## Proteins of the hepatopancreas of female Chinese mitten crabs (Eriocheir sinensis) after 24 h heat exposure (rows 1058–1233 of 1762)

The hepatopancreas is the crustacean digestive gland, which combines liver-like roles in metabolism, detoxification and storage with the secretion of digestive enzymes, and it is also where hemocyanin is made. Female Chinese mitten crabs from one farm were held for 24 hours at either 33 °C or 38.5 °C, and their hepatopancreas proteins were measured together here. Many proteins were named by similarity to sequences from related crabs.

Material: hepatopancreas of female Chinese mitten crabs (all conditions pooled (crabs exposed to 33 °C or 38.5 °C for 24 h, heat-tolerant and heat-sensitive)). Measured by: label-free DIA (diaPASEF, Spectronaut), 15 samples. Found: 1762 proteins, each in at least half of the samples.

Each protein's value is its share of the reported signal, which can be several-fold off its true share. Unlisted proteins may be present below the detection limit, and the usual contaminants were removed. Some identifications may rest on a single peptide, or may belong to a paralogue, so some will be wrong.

XP_045125122.1 serine/threonine-protein kinase OSR1-like isoform X1 (OXSR1) from Portunus trituberculatus: 86 ppm; XP_045125848.1 dihydrolipoyllysine-residue succinyltransferase component of 2-oxoglutarate dehydrogenase complex, mitochondrial-like (Dlst) from Portunus trituberculatus: 86 ppm, found in 13 of 15; QIX12308.1 Peroxiredoxin 3 (PRDX3) from Eriocheir sinensis: 86 ppm, found in 13 of 15; XP_045113641.1 four and a half LIM domains protein 2-like isoform X4 (FHL2) from Portunus trituberculatus: 86 ppm, found in 12 of 15; XP_045133676.1 probable inactive 1-aminocyclopropane-1-carboxylate synthase-like protein 2 isoform X1 (ACCSL) from Portunus trituberculatus: 86 ppm, found in 12 of 15; XP_045120269.1 cysteine--tRNA ligase, cytoplasmic-like (Cars1) from Portunus trituberculatus: 85 ppm; XP_045129903.1 sec1 family domain-containing protein 1-like (Scfd1) from Portunus trituberculatus: 85 ppm, found in 11 of 15; XP_045132499.1 polyunsaturated fatty acid 5-lipoxygenase-like isoform X1 (ALOX5) from Portunus trituberculatus: 85 ppm, found in 13 of 15; XP_045103110.1 titin-like isoform X1 (ncbi_126986026) from Portunus trituberculatus: 85 ppm; XP_045121077.1 methyl farnesoate epoxidase-like (CYP15A1) from Portunus trituberculatus: 85 ppm, found in 14 of 15; XP_045136905.1 coiled-coil domain-containing protein 115-like (ncbi_127003465) from Portunus trituberculatus: 85 ppm, found in 13 of 15; XP_045137108.1 fatty-acid amide hydrolase 2-A-like isoform X2 (FAAH2) from Portunus trituberculatus: 85 ppm; XP_045110059.1 serine/threonine-protein phosphatase CPPED1-like (cpped1) from Portunus trituberculatus: 85 ppm, found in 13 of 15; XP_045109563.1 SET and MYND domain-containing protein 5-like (SMYD5) from Portunus trituberculatus: 85 ppm, found in 12 of 15; KAG7156874.1 Rhodanese domain-containing protein (ncbi_126990242) from Homarus americanus: 84 ppm, found in 13 of 15; XP_045132775.1 leucoanthocyanidin dioxygenase-like (ncbi_127000017) from Portunus trituberculatus: 84 ppm, found in 9 of 15; XP_045102854.1 dynamin-like 120 kDa protein, mitochondrial isoform X1 (Opa1) from Portunus trituberculatus: 84 ppm; XP_045101511.1 uncharacterized protein LOC123498474 isoform X1 (ncbi_127001572) from Portunus trituberculatus: 84 ppm; XP_045109528.1 26S proteasome regulatory subunit 8 isoform X2 (Rpt6) from Portunus trituberculatus: 84 ppm, found in 14 of 15; XP_045115981.1 uncharacterized protein LOC123507273 (ncbi_126988034) from Portunus trituberculatus: 84 ppm; XP_045133309.1 LOW QUALITY PROTEIN: uncharacterized protein LOC123517361 (Aper1) from Portunus trituberculatus: 84 ppm, found in 10 of 15; XP_045109017.1 band 3 anion transport protein-like isoform X5 (Slc4a2) from Portunus trituberculatus: 84 ppm, found in 14 of 15.
KAG0729028.1 Oplophorus-luciferin 2-monooxygenase non-catalytic subunit (ncbi_126990981) from Chionoecetes opilio: 84 ppm, found in 11 of 15; XP_045102675.1 oplophorus-luciferin 2-monooxygenase non-catalytic subunit-like (ncbi_126991015) from Portunus trituberculatus: 83 ppm, found in 11 of 15; XP_045109769.1 bis(5'-nucleosyl)-tetraphosphatase [asymmetrical]-like isoform X2 (NUDT2) from Portunus trituberculatus: 83 ppm, found in 14 of 15; XP_045103257.1 serine/threonine-protein kinase tricornered-like isoform X11 (trc) from Portunus trituberculatus: 83 ppm; XP_045129689.1 nascent polypeptide-associated complex subunit alpha, muscle-specific form-like isoform X3 (ncbi_126995533) from Portunus trituberculatus: 83 ppm; XP_045101848.1 nucleoplasmin-like protein ANO39 (ncbi_126981859) from Portunus trituberculatus: 83 ppm, found in 10 of 15; KAG0722307.1 UBX domain-containing protein 6 (UBXN6) from Chionoecetes opilio: 83 ppm, found in 11 of 15; XP_045121275.1 solute carrier family 41 member 1-like isoform X1 (SLC41A1) from Portunus trituberculatus: 83 ppm; XP_045113448.1 protein sel-1 homolog 1-like (Sel1l) from Portunus trituberculatus: 83 ppm; XP_045135542.1 exosome complex component RRP45A-like isoform X1 (Exosc9) from Portunus trituberculatus: 82 ppm; XP_045112359.1 LOW QUALITY PROTEIN: uncharacterized protein LOC123505236 (ringer) from Portunus trituberculatus: 82 ppm, found in 14 of 15; XP_045107638.1 pre-mRNA-processing factor 39-like (CG1646) from Portunus trituberculatus: 82 ppm; XP_045120489.1 LOW QUALITY PROTEIN: gephyrin-like (GPHN) from Portunus trituberculatus: 82 ppm, found in 14 of 15; XP_042882225.1 eukaryotic translation initiation factor 3 subunit E-like (eif3ea) from Penaeus japonicus: 81 ppm, found in 13 of 15; XP_045110612.1 amyloid-beta-like protein (Appl) from Portunus trituberculatus: 81 ppm, found in 11 of 15; XP_045113465.1 equilibrative nucleoside transporter 1-like isoform X1 (SLC29A1) from Portunus trituberculatus: 81 ppm, found in 9 of 15; XP_045122308.1 glutamate--cysteine ligase catalytic subunit-like (GCLC) from Portunus trituberculatus: 81 ppm, found in 11 of 15; XP_045133846.1 LOW QUALITY PROTEIN: DDRGK domain-containing protein 1-like (GE25716) from Portunus trituberculatus: 81 ppm, found in 13 of 15; XP_045137089.1 ragulator complex protein LAMTOR5-like (ncbi_127003300) from Portunus trituberculatus: 80 ppm; APC26102.1 GABA receptor alpha-like protein, partial (Grd) from Cancer borealis: 80 ppm, found in 12 of 15; XP_045109726.1 ATP synthase subunit gamma, mitochondrial-like (ATPsyngamma) from Portunus trituberculatus: 80 ppm, found in 13 of 15; KAG0724729.1 Hydroxylysine kinase (HYKK) from Chionoecetes opilio: 80 ppm, found in 14 of 15.
XP_042227290.1 uncharacterized protein LOC121869768 isoform X4 (ncbi_127001894) from Homarus americanus: 80 ppm, found in 11 of 15; XP_045101763.1 propionyl-CoA carboxylase beta chain, mitochondrial-like (PCCB) from Portunus trituberculatus: 80 ppm, found in 14 of 15; XP_045117055.1 MAGUK p55 subfamily member 7-like isoform X3 (Mpp7) from Portunus trituberculatus: 79 ppm, found in 10 of 15; XP_045119539.1 BUB3-interacting and GLEBS motif-containing protein ZNF207-like isoform X1 (znf207) from Portunus trituberculatus: 79 ppm; ALA09304.1 cytochrome P450 NADPH reductase (Cpr) from Eriocheir sinensis: 79 ppm, found in 14 of 15; KAG0720003.1 Golgi reassembly-stacking protein 2 (GORASP2) from Chionoecetes opilio: 79 ppm, found in 13 of 15; XP_045130509.1 serine/threonine-protein phosphatase 6 regulatory subunit 3-like isoform X2 (PPP6R3) from Portunus trituberculatus: 79 ppm; XP_045137944.1 uncharacterized protein LOC123520098 isoform X1 (ncbi_126981840) from Portunus trituberculatus: 79 ppm, found in 13 of 15; XP_045121685.1 LOW QUALITY PROTEIN: oxysterol-binding protein-related protein 1-like (Osbpl1a) from Portunus trituberculatus: 79 ppm, found in 10 of 15; KAG0711958.1 hypothetical protein GWK47_019434 (ncbi_127007806) from Chionoecetes opilio: 79 ppm, found in 13 of 15; XP_045101644.1 lysine--tRNA ligase-like isoform X2 (KARS1) from Portunus trituberculatus: 78 ppm; XP_045113241.1 uncharacterized protein LOC123505673 (Kalrn) from Portunus trituberculatus: 78 ppm, found in 9 of 15; XP_045115439.1 pseudouridylate synthase 7 homolog (Pus7) from Portunus trituberculatus: 78 ppm; XP_045102094.1 putative N-acetylated-alpha-linked acidic dipeptidase isoform X2 (Naalad2) from Portunus trituberculatus: 78 ppm, found in 14 of 15; XP_045106457.1 tetraspanin-2A-like isoform X1 (ncbi_127004838) from Portunus trituberculatus: 77 ppm, found in 13 of 15; XP_045127121.1 uncharacterized protein LOC123513819 isoform X2 (ncbi_126985040) from Portunus trituberculatus: 77 ppm; XP_045122488.1 sodium/calcium exchanger 2-like isoform X1 (SLC8A2) from Portunus trituberculatus: 77 ppm, found in 14 of 15; XP_045105447.1 60S acidic ribosomal protein P2-like (AFUA_2G10100) from Portunus trituberculatus: 76 ppm; XP_045599818.1 kynurenine formamidase-like (afmid) from Procambarus clarkii: 76 ppm; XP_045118157.1 LOW QUALITY PROTEIN: microtubule-associated protein futsch-like (futsch) from Portunus trituberculatus: 76 ppm; XP_045120906.1 uncharacterized protein LOC123510134 isoform X1 (ncbi_126986314) from Portunus trituberculatus: 76 ppm; XP_045130965.1 THO complex subunit 5 homolog isoform X1 (thoc5) from Portunus trituberculatus: 76 ppm, found in 12 of 15.
XP_045124558.1 macrophage mannose receptor 1-like (PLA2R1) from Portunus trituberculatus: 75 ppm, found in 12 of 15; XP_045105904.1 tetratricopeptide repeat protein 1-like isoform X1 (TTC1) from Portunus trituberculatus: 75 ppm, found in 12 of 15; XP_045116344.1 serine/threonine-protein phosphatase 2A catalytic subunit beta isoform (PPP2CA) from Portunus trituberculatus: 75 ppm, found in 11 of 15; XP_042230605.1 LOW QUALITY PROTEIN: PITH domain-containing protein GA19395-like (GA19395) from Homarus americanus: 75 ppm, found in 13 of 15; XP_042220058.1 uncharacterized protein LOC121864924 (ncbi_127010054) from Homarus americanus: 75 ppm, found in 14 of 15; XP_045129633.1 GRB2-associated-binding protein 1-like isoform X2 (dos) from Portunus trituberculatus: 75 ppm, found in 13 of 15; XP_045112466.1 S-formylglutathione hydrolase-like isoform X1 (ESD) from Portunus trituberculatus: 75 ppm, found in 9 of 15; XP_045115292.1 exocyst complex component 8-like (exoc8) from Portunus trituberculatus: 75 ppm, found in 13 of 15; XP_045106778.1 sedoheptulokinase-like isoform X2 (SHPK) from Portunus trituberculatus: 75 ppm, found in 12 of 15; XP_045123302.1 endoplasmic reticulum resident protein 29-like (Erp29) from Portunus trituberculatus: 75 ppm; KAG0712655.1 Golgin subfamily A member 1 (ncbi_127005532) from Chionoecetes opilio: 75 ppm, found in 14 of 15; UHU71029.1 cytoplasmic manganese superoxide dismutase 2 (Sod2) from Eriocheir sinensis: 75 ppm; XP_045102182.1 protein transport protein Sec24C-like (SEC24C) from Portunus trituberculatus: 75 ppm; ncbi_126987013: 74 ppm, found in 14 of 15; XP_045123061.1 coatomer subunit delta-like isoform X2 (ARCN1) from Portunus trituberculatus: 74 ppm, found in 12 of 15; XP_045137503.1 collectin-12-like (ncbi_126984717) from Portunus trituberculatus: 74 ppm; XP_045126601.1 glutamic acid-rich protein-like isoform X1 (ncbi_126985910) from Portunus trituberculatus: 74 ppm; XP_045104249.1 multidrug resistance-associated protein 1-like isoform X4 (ABCC1) from Portunus trituberculatus: 74 ppm, found in 14 of 15; KAG0714616.1 Sideroflexin-2 (Sfxn2) from Chionoecetes opilio: 74 ppm; XP_045117732.1 mitochondrial Rho GTPase 1-like isoform X1 (Miro) from Portunus trituberculatus: 74 ppm, found in 14 of 15; QAB45084.1 fatty acid transport protein-like protein x3 (ACSS2) from Eriocheir sinensis: 73 ppm; XP_045594642.1 ras-related protein Rac1 (Rac1) from Procambarus clarkii: 73 ppm, found in 14 of 15.
XP_045111318.1 high mobility group protein DSP1-like (Dsp1) from Portunus trituberculatus: 72 ppm; XP_045604136.1 moesin/ezrin/radixin homolog 1-like isoform X3 (Moe) from Procambarus clarkii: 72 ppm; XP_045121902.1 RNA-binding protein lark-like isoform X1 (ncbi_127000293) from Portunus trituberculatus: 72 ppm, found in 10 of 15; XP_045121133.1 bax inhibitor 1-like (TMBIM6) from Portunus trituberculatus: 72 ppm, found in 12 of 15; XP_045124211.1 single-stranded DNA-binding protein-like (ncbi_126998524) from Portunus trituberculatus: 72 ppm, found in 13 of 15; XP_045116247.1 LOW QUALITY PROTEIN: nardilysin-like (Nrdc) from Portunus trituberculatus: 71 ppm, found in 10 of 15; XP_045130994.1 acyl-CoA dehydrogenase family member 11-like isoform X2 (acdh-11) from Portunus trituberculatus: 71 ppm; XP_045130196.1 60S ribosomal protein L7-like isoform X1 (rpl-7) from Portunus trituberculatus: 71 ppm, found in 11 of 15; XP_045127332.1 mitochondrial import inner membrane translocase subunit Tim13-like (timm13-b) from Portunus trituberculatus: 71 ppm, found in 11 of 15; XP_045115097.1 uncharacterized protein LOC123506824 isoform X1 (ncbi_126988025) from Portunus trituberculatus: 71 ppm; XP_045119254.1 titin-like isoform X2 (ncbi_126993331) from Portunus trituberculatus: 71 ppm; XP_045137264.1 spondin-1-like isoform X1 (SPON1) from Portunus trituberculatus: 70 ppm; XP_045609193.1 telomere length regulation protein TEL2 homolog isoform X1 (CLINT1) from Procambarus clarkii: 70 ppm; ADO65982.1 cathepsin A (CTSA) from Eriocheir sinensis: 70 ppm, found in 12 of 15; XP_045622570.1 uncharacterized protein LOC123773120 isoform X1 (SRPK2) from Procambarus clarkii: 70 ppm, found in 11 of 15; XP_045139285.1 tyrosine-protein phosphatase Lar-like isoform X4 (Lar) from Portunus trituberculatus: 70 ppm, found in 14 of 15; XP_045128815.1 hexokinase-2-like (HK1) from Portunus trituberculatus: 69 ppm, found in 12 of 15; QBJ05642.1 cysteine-rich domain-containing scavenger receptor (bark) from Scylla paramamosain: 69 ppm; ADM15669.1 myosin Va (Myo5a) from Eriocheir sinensis: 69 ppm; KAG0725496.1 Ethanolamine kinase 1 (ETNK1) from Chionoecetes opilio: 69 ppm, found in 13 of 15; XP_042228444.1 actin-3-like (act-2) from Homarus americanus: 69 ppm, found in 13 of 15; XP_045117013.1 protein numb-like isoform X1 (numb) from Portunus trituberculatus: 69 ppm, found in 11 of 15.
XP_045120837.1 phosphoenolpyruvate carboxykinase, cytosolic (PCK2) from Portunus trituberculatus: 69 ppm, found in 14 of 15; XP_045125544.1 mitochondrial import inner membrane translocase subunit Tim10-like (Tim10) from Portunus trituberculatus: 68 ppm, found in 9 of 15; XP_045117043.1 aminoacyl tRNA synthase complex-interacting multifunctional protein 1-like (Aimp1) from Portunus trituberculatus: 68 ppm; XP_045111849.1 maestro heat-like repeat-containing protein family member 1 isoform X1 (MROH7) from Portunus trituberculatus: 67 ppm; XP_045127159.1 chromatin assembly factor 1 p55 subunit isoform X1 (Caf1) from Portunus trituberculatus: 67 ppm, found in 14 of 15; XP_045137071.1 clathrin heavy chain 1-like isoform X1 (Cltc) from Portunus trituberculatus: 67 ppm, found in 14 of 15; XP_045137768.1 protein phosphatase 1 regulatory subunit 16A-like (ncbi_126980553) from Portunus trituberculatus: 67 ppm, found in 11 of 15; XP_045138291.1 poly(U)-specific endoribonuclease-like (CG2145) from Portunus trituberculatus: 67 ppm, found in 9 of 15; XP_045125938.1 long-chain fatty acid transport protein 1-like (Slc27a1) from Portunus trituberculatus: 67 ppm, found in 10 of 15; KAG0727688.1 40S ribosomal protein S3 (RPS3) from Chionoecetes opilio: 67 ppm, found in 10 of 15; AHL26522.1 flotillin-2 (Flo2) from Scylla paramamosain: 67 ppm; AMJ52089.1 fructose 1,6-bisphosphatase (FBP1) from Eriocheir sinensis: 67 ppm, found in 13 of 15; XP_045129576.1 protein lingerer-like (lig) from Portunus trituberculatus: 67 ppm, found in 10 of 15; XP_045134172.1 heterogeneous nuclear ribonucleoprotein K-like isoform X1 (hrpk-1) from Portunus trituberculatus: 67 ppm, found in 8 of 15; XP_045132962.1 protein SEC13 homolog (Sec13) from Portunus trituberculatus: 67 ppm, found in 14 of 15; XP_045129617.1 splicing factor 1-like (SF1) from Portunus trituberculatus: 67 ppm, found in 12 of 15; XP_045118099.1 alpha-tocopherol transfer protein-like (CLVS2) from Portunus trituberculatus: 67 ppm, found in 13 of 15; XP_045106129.1 TSC22 domain family protein 2-like (ncbi_126993556) from Portunus trituberculatus: 67 ppm, found in 14 of 15; XP_045130751.1 exosome RNA helicase MTR4-like (Mtrex) from Portunus trituberculatus: 67 ppm; ADJ94951.2 voltage-dependent anion-selective channel (VDAC2) from Eriocheir sinensis: 66 ppm, found in 14 of 15; KAG0713392.1 hypothetical protein GWK47_016335 (ncbi_127002880) from Chionoecetes opilio: 66 ppm, found in 11 of 15; XP_045107640.1 CAD protein-like isoform X1 (CAD) from Portunus trituberculatus: 66 ppm.
XP_045118302.1 phosphoacetylglucosamine mutase-like (PGM3) from Portunus trituberculatus: 66 ppm, found in 11 of 15; XP_045112844.1 ubiquitin carboxyl-terminal hydrolase isozyme L5-like (Uchl5) from Portunus trituberculatus: 66 ppm, found in 11 of 15; XP_045132586.1 LOW QUALITY PROTEIN: alpha-amylase-like, partial (Amy1) from Portunus trituberculatus: 66 ppm; XP_045101005.1 serine/threonine-protein kinase PAK 2-like isoform X1 (PAK2) from Portunus trituberculatus: 65 ppm; XP_045103501.1 facilitated trehalose transporter Tret1-like (Tret1) from Portunus trituberculatus: 65 ppm, found in 13 of 15; KAG0712255.1 Fibrillin-2 (ncbi_126982476) from Chionoecetes opilio: 65 ppm, found in 9 of 15; XP_045126689.1 eukaryotic translation initiation factor 3 subunit D-like isoform X1 (eIF3-S7) from Portunus trituberculatus: 65 ppm, found in 12 of 15; XP_045133482.1 isocitrate dehydrogenase (IDH3G) from Portunus trituberculatus: 65 ppm, found in 10 of 15; XP_045125724.1 multiple PDZ domain protein-like isoform X1 (Mpdz) from Portunus trituberculatus: 65 ppm, found in 14 of 15; XP_045132210.1 integrin alpha-5-like (ITGA8) from Portunus trituberculatus: 65 ppm, found in 11 of 15; bokb from Scylla paramamosain: 64 ppm, found in 14 of 15; XP_045132789.1 coiled-coil domain-containing protein 124-like (ccdc124) from Portunus trituberculatus: 64 ppm, found in 14 of 15; XP_045114462.1 store-operated calcium entry-associated regulatory factor-like (saraf) from Portunus trituberculatus: 64 ppm, found in 14 of 15; XP_045120544.1 nucleolar protein dao-5-like isoform X1 (ncbi_127007747) from Portunus trituberculatus: 64 ppm, found in 11 of 15; KAG0710038.1 Synaptobrevin YKT6 (ykt6) from Chionoecetes opilio: 64 ppm, found in 11 of 15; XP_045133782.1 translation initiation factor IF-2-like (ncbi_127006000) from Portunus trituberculatus: 64 ppm, found in 13 of 15; AGT28051.1 lipopolysaccharide and beta-1,3- glucan binding protein (GNBP1) from Eriocheir sinensis: 63 ppm, found in 14 of 15; XP_042233634.1 ras GTPase-activating protein 1-like isoform X2 (RASA1) from Homarus americanus: 63 ppm, found in 13 of 15; XP_045124884.1 SH3 domain-binding glutamic acid-rich protein homolog isoform X1 (Sh3beta) from Portunus trituberculatus: 63 ppm; KAG0717475.1 Ficolin-1 (FCN2) from Chionoecetes opilio: 63 ppm, found in 10 of 15; XP_045134001.1 mitochondrial 2-oxoglutarate/malate carrier protein-like isoform X1 (SLC25A11) from Portunus trituberculatus: 63 ppm, found in 14 of 15; XP_045106762.1 LOW QUALITY PROTEIN: leukotriene A-4 hydrolase-like (LTA4H) from Portunus trituberculatus: 63 ppm, found in 12 of 15.
XP_045121917.1 angiopoietin-4-like (TNXB) from Portunus trituberculatus: 62 ppm, found in 11 of 15; QEH61175.1 vacuolar ATPase B subunit isoform 1 (Vha55) from Eriocheir sinensis: 62 ppm, found in 8 of 15; KAG0714938.1 Iodotyrosine deiodinase 1 (IYD) from Chionoecetes opilio: 61 ppm; XP_045131613.1 26S proteasome non-ATPase regulatory subunit 2-like (PSMD2) from Portunus trituberculatus: 61 ppm, found in 14 of 15; XP_045126636.1 general vesicular transport factor p115-like isoform X1 (USO1) from Portunus trituberculatus: 61 ppm, found in 13 of 15; KAG0711363.1 Acetolactate synthase-like protein (ilvbl) from Chionoecetes opilio: 61 ppm, found in 9 of 15; XP_045115214.1 dnaJ homolog subfamily C member 8-like (Dnajc8) from Portunus trituberculatus: 61 ppm, found in 13 of 15; XP_045594827.1 cAMP-dependent protein kinase type II regulatory subunit-like isoform X3 (Pka-R2) from Procambarus clarkii: 61 ppm, found in 14 of 15; XP_045120832.1 signal recognition particle receptor subunit alpha-like isoform X2 (Gtp-bp) from Portunus trituberculatus: 60 ppm, found in 14 of 15; XP_045117136.1 lipoyltransferase 1, mitochondrial-like (LIPT1) from Portunus trituberculatus: 60 ppm, found in 13 of 15; XP_045614907.1 ras-associated and pleckstrin homology domains-containing protein 1-like isoform X2 (RAPH1) from Procambarus clarkii: 60 ppm, found in 13 of 15; XP_042231658.1 bifunctional purine biosynthesis protein ATIC-like (ATIC) from Homarus americanus: 60 ppm, found in 11 of 15; XP_045112194.1 phosphatidate phosphatase LPIN3-like isoform X1 (Lpin3) from Portunus trituberculatus: 60 ppm; XP_045106145.1 26S proteasome regulatory subunit 6A-B (psmc3-b) from Portunus trituberculatus: 60 ppm, found in 12 of 15; XP_045134790.1 LOW QUALITY PROTEIN: lon protease homolog, mitochondrial-like (LONP1) from Portunus trituberculatus: 60 ppm; XP_042215973.1 uncharacterized protein LOC121862091 isoform X1 (CTNND2) from Homarus americanus: 59 ppm; XP_045102948.1 isocitrate dehydrogenase (IDH2) from Portunus trituberculatus: 59 ppm, found in 9 of 15; XP_045130805.1 nucleoprotein TPR-like (Mtor) from Portunus trituberculatus: 58 ppm, found in 14 of 15; XP_045137579.1 cytochrome c oxidase subunit 6C-1-like (COX6C) from Portunus trituberculatus: 58 ppm, found in 8 of 15; XP_045129158.1 late secretory pathway protein AVL9 homolog isoform X3 (AVL9) from Portunus trituberculatus: 58 ppm, found in 13 of 15; XP_045120633.1 ecotropic viral integration site 5 ortholog-like isoform X1 (Evi5) from Portunus trituberculatus: 57 ppm; XP_045103073.1 dnaJ homolog subfamily C member 3-like isoform X1 (DNAJC3) from Portunus trituberculatus: 57 ppm, found in 11 of 15.